Mus musculus Ptcd2 Pentatricopeptide repeat-containing protein 2, mitochondrial [Q8R3K3]

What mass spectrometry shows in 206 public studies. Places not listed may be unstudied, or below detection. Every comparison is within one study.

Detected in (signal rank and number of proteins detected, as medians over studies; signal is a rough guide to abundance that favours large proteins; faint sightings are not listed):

heart left ventricle | #1500 of 5000 (3 studies, 1200 to 2600)
MH22a cells | #1700 of 6300 (1 study)
Neuro-2a cells | #1800 of 7200 (2 studies, 1600 to 2000)
subcutaneous adipose tissue | #2100 of 8700 (1 study)
colon (Mus musculus with Citrobacter rodentium) | #1600 of 4700 (1 study)
colon epithelium (Mus musculus with Citrobacter rodentium) | #1900 of 6300 (1 study)
visceral adipose tissue | #2400 of 8700 (1 study)
cardiomyocytes | #1600 of 3900 (2 studies, 1000 to 2200)
gastric epithelial cells | #1800 of 4400 (1 study)
hepatocytes | #2400 of 7100 (2 studies, 1600 to 3200)
colon epithelial cells | #2300 of 6800 (3 studies, 1800 to 3200)
hepatoma cells | #2700 of 8600 (1 study)
Y1 cells | #1800 of 3400 (1 study)
lymph node T cells | #2700 of 7000 (1 study)
ML-1 cells | #2800 of 7100 (1 study)
intestinal organoids | #2500 of 5300 (2 studies, 2200 to 2700)
splenic red pulp macrophages | #2800 of 6400 (1 study)
quadriceps muscle | #2200 of 4000 (1 study)
RAW264.7 cells | #2500 of 5100 (2 studies, 1800 to 3300)
right ventricle | #2500 of 4900 (3 studies, 2300 to 2800)
soleus muscle | #2400 of 4600 (2 studies, 2400 to 2500)
heart | #2500 of 4800 (13 studies, middle half 2100 to 3100)
hematopoietic progenitor cells | #2900 of 6600 (1 study)
brown adipose tissue | #2700 of 5300 (7 studies, 820 to 3300)
left ventricle | #2600 of 4900 (4 studies, 2400 to 3000)
mini-oocytes | #2900 of 6000 (1 study)
IMG microglial cells | #3400 of 7700 (2 studies, 3300 to 3400)
Hepa 1-6 cells | #2600 of 4500 (1 study)
left atrium | #2800 of 5300 (2 studies, 2600 to 3000)
CD4+ T cells | #3300 of 7200 (4 studies, 2400 to 4000)
Th2 cells | #3300 of 7200 (2 studies, 2600 to 4000)
spinal cord stem cell cultures | #3400 of 7700 (1 study)
pluripotent stem cells | #3300 of 7000 (1 study)
right atrium | #3000 of 5500 (2 studies, 2900 to 3100)
LLC cells | #3000 of 5500 (1 study)
full-grown oocytes | #2600 of 4200 (1 study)
CD8+ T cells | #3300 of 6800 (9 studies, middle half 3000 to 3500)
hippocampus | #3400 of 7100 (2 studies, 2500 to 4300)
colon | #3800 of 8800 (3 studies, 3000 to 4500)
pancreatic cancer organoids | #3000 of 5100 (1 study)
mIMCD3 cells | #3100 of 5400 (1 study)
activated B cells | #3700 of 7800 (2 studies, 3600 to 3700)
Th17 cells | #3300 of 6000 (1 study)
immortalized bone marrow-derived macrophages | #3200 of 5700 (2 studies, 2200 to 4100)
adipose tissue | #3400 of 6500 (1 study)
embryonic stem cells | #3400 of 6400 (11 studies, middle half 2700 to 3700)
prefrontal cortex | #3000 of 5100 (1 study)
blood progenitor cells | #3800 of 8300 (1 study)
B16-F10 cells | #3600 of 7400 (1 study)
jejunum | #3700 of 7600 (2 studies, 2900 to 4500)
immortalized macrophages | #3000 of 4900 (1 study)
epididymal white adipose tissue | #3000 of 4800 (1 study)
intestinal epithelial cells | #3700 of 7300 (1 study)
naive CD4+ T cells | #2900 of 4500 (1 study)
kidney tubules | #3400 of 6100 (2 studies, 2800 to 4100)
liver | #3400 of 6000 (33 studies, middle half 3100 to 3900)
anterior presomitic mesoderm | #3900 of 7500 (1 study)
somites | #3900 of 7500 (1 study)
thalamus | #4200 of 8800 (1 study)
B cells | #3700 of 6800 (2 studies, 3500 to 3900)
gastruloids | #3400 of 5500 (1 study)
thymus | #4200 of 7900 (2 studies, 4100 to 4400)
cerebellum | #3700 of 6000 (1 study)
N9 microglia | #3900 of 6300 (1 study)
T cells | #4100 of 6800 (2 studies, 4000 to 4100)
tenocytes | #3900 of 6200 (1 study)
cytotoxic T cells | #3800 of 6000 (2 studies, 3500 to 4100)
kidney | #3900 of 6200 (12 studies, middle half 3200 to 4500)
NSC-34 cells | #4000 of 6300 (1 study)
MutuDC cells | #4000 of 6400 (1 study)
diaphragm | #3900 of 6100 (1 study)
bone marrow-derived macrophages | #4000 of 6200 (3 studies, 2300 to 4300)
NIH-3T3 cells | #4100 of 6800 (2 studies, 4000 to 4300)
striatum | #4600 of 8300 (2 studies, 4000 to 5300)
spleen | #4800 of 8700 (2 studies, 4100 to 5400)
BV-2 cells | #4000 of 6200 (3 studies, 2900 to 4000)
Ba/F3 cells | #3900 of 5700 (1 study)
brain | #4000 of 6000 (4 studies, 3900 to 5700)
preosteoclasts | #3900 of 5600 (1 study)
posterior presomitic mesoderm | #4500 of 7400 (1 study)
small cell lung cancer cells | #4000 of 5700 (1 study)
cardiac outflow tract | #4200 of 6200 (1 study)
cortex | #4400 of 6700 (1 study)
intestine | #4800 of 8000 (1 study)
retina | #4700 of 7500 (2 studies, 4100 to 5200)
cerebral cortex | #5000 of 8600 (1 study)
embryonic fibroblasts | #4500 of 6900 (8 studies, middle half 3900 to 5200)
pancreatic cancer cells | #4700 of 7100 (1 study)
bone marrow inflammatory monocytes | #4600 of 6700 (1 study)
lung | #4600 of 6600 (1 study)
peritoneal macrophages | #4700 of 6800 (1 study)
small intestine | #4700 of 6900 (1 study)
stomach | #4800 of 7100 (1 study)
fibroblasts | #5300 of 7900 (1 study)
spinal cord macrophages | #5500 of 8400 (1 study)
embryo head | #5200 of 7400 (1 study)
primary neurons | #5800 of 9200 (1 study)
cortical neurons | #5900 of 8600 (1 study)

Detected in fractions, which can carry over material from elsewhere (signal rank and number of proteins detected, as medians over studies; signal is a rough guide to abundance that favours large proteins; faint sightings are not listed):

heart, mitochondria | #650 of 3000 (1 study)
brown adipose tissue, mitochondria | #1100 of 4300 (1 study)
heart left ventricle, soluble fraction | #1500 of 5500 (1 study)
bone marrow, membranes | #2300 of 8500 (1 study)

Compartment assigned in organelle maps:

mitochondrion | liver, E14TG2a cells

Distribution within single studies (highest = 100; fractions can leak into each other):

kidney 100, thymus 29
BV-2 cells 100, microglia 7, cultured microglia 3
liver 100, kidney 81, brain 49
fractions of neural stem cells: nucleus 100, whole 53, cytosol 26
fractions of 4T1 cells: motile vesicles 100, blebbisomes 63, 2800 g pellet 5, large extracellular vesicles 5, down to small extracellular vesicles 3

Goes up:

mouse oocytes and preimplantation embryos; 8-cell embryo vs 4-cell embryo: quantified only in 8-cell (n=3)
primary B cells from mouse lymph nodes; activated vs naive: 1.6-fold (n=3)
splenic CD23+ B cells from mice, purified and stimulated in vitro; TLR9 ligand added vs none, in wild-type B cells stimulated with anti-IgM and anti-CD40: 1.3-fold (n=4)
splenic CD23+ B cells from mice, purified and stimulated in vitro; TLR9 ligand added vs none, in Rock1 knockout B cells stimulated with anti-IgM and anti-CD40: 1.3-fold (n=4)
B cells purified from lymph nodes of adult C57BL/6 mice; anti-CD40 + IL-4 (40 h) vs naive: 1.8-fold (n=3)
B cells purified from lymph nodes of adult C57BL/6 mice; anti-IgM (40 h) vs naive: 1.8-fold (n=3)
B cells purified from lymph nodes of adult C57BL/6 mice; anti-IgM + anti-CD40 (40 h) vs naive: 1.8-fold (n=3)
B cells purified from lymph nodes of adult C57BL/6 mice; anti-IgM + anti-CD40 + IL-4 (40 h) vs naive: 2-fold (n=3)
B cells purified from lymph nodes of adult C57BL/6 mice; anti-IgM + IL-4 (40 h) vs naive: 1.5-fold (n=3)
mouse embryonic fibroblasts and early iPSC colonies during reprogramming with Yamanaka factors; CYLD-deficient vs wild-type, day 4 of reprogramming: 1.6-fold (n=3)
hippocampus of 10-week-old male mice; CMTR1 conditional knockout (Emx1-Cre) vs wild type: 1.6-fold (n=4)
kidney of C57BL/6J mice; 4 weeks vs 1 week of age: 1.7-fold (n=10)
liver of mice; liver-specific Lonp1 knockout vs wild type: 2.4-fold (n=3)
mouse embryonic fibroblast (MEF) cells; osmotic stress (sucrose 450 mosm/L, 24 h) vs control medium, both Bpgm knockdown: 1.6-fold (n=5)
allograft tumors of mouse melanoma cells grown in C57BL/6 mice; Ndufs4 knockout vs non-targeting control: 1.3-fold (n=4)
subcutaneous white adipose tissue of male C57BL/6J mice; cold (5 °C) vs thermoneutral (30 °C), 3 weeks: 2.9-fold (n=5)

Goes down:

splenic follicular B cells from mice, sorted and activated in culture with anti-IgM and IL-4 for 24 h; Myc knockout vs control: 1.5-fold (n=3)
EpCAM+ colonic epithelial cells sorted from distal colon of C57BL/6 mice; C. rodentium-attached vs non-attached cells, wild-type infection at 6 dpi: 1.4-fold (n=3)
in vitro activated cytotoxic T lymphocytes from mouse, maintained in IL-2; Usp30 knockout vs wild type, IL-2 maintained: 16-fold (n=4)
in vitro activated cytotoxic T lymphocytes from mouse, maintained in IL-2; Usp30 knockout vs wild type, both restimulated with anti-CD3 for 4.5 h: 7.4-fold (n=4)
in vitro activated cytotoxic T lymphocytes from mouse, maintained in IL-2; Usp30 knockout vs wild type, both restimulated with anti-CD3 for 4.5 h plus cycloheximide: 18-fold (n=4)
hearts of mice; AAV wild-type Rbm20 vs PBS, in wild-type mice: 1.4-fold (n=4)
NP-40 soluble fraction of left ventricles of 14-17 week old mice; Rbm20 P635L knock-in vs wild type: 1.4-fold (n=6)
NP-40 soluble fraction of left ventricles of 14-17 week old mice; Rbm20 R636Q knock-in vs wild type: 1.4-fold (n=6)
immortalized mouse macrophages (wild type); LPS (24 h) vs untreated: 4.4-fold (n=3)
immortalized mouse macrophages with CRISPR MARCKS knockout; LPS (24 h) vs untreated, in MARCKS knockout cells: 3.2-fold (n=3)
liver of mice; high-fat diet vs low-fat diet: 1.5-fold (n=5)
mouse macrophages in culture; Neisseria OMVs (50 µg/mL, 24 h) vs PBS: 1.8-fold (n=3)
Meis1/Hoxa9-transformed mouse leukemic cells; TUT4/7 inhibitor 2266 vs DMSO vehicle: 1.5-fold (n=4)
mouse MH22a hepatoma cells; tirapazamine-resistant subline (kept in 5 µM tirapazamine) vs parental line: 1.6-fold (n=3)
mouse RAW264.7 macrophage cell line; IFN-γ and LPS (24 h) vs untreated: 2.7-fold (n=3, technical repeats)
right ventricle of mice; Pkp2 conditional knockout vs control: 1.5-fold (n=5)

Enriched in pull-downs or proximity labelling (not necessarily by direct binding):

RNA-bound peptides from brain cells of 12-week-old wild-type and R6/2 Huntington's disease model mice; UV cross-linked vs non-cross-linked, R6/2 model: quantified only in HD UV (n=5)
antibody-guided proximity-labeling pull-downs from mouse RAW264.7 macrophage cells; SSBP1 antibody vs PABPC1 antibody: 3.9-fold (n=3)

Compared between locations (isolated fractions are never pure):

extracellular vesicles from mouse 4T1 breast cancer cells; MoVes vs small EVs: 38-fold higher (n=3)
extracellular vesicles from mouse 4T1 breast cancer cells; MoVes vs large EVs: 19-fold higher (n=3)
Mus musculus; kidney vs brain: 1.6-fold higher (n=2)
Mus musculus; liver vs brain: 2-fold higher (n=2)
Mus musculus; lung vs kidney: quantified only in kidney (n=3)
mouse neural stem cells; nucleus vs whole cell input: 1.9-fold higher (n=4)
mouse neural stem cells; nucleus vs cytosol: 3.7-fold higher (n=4)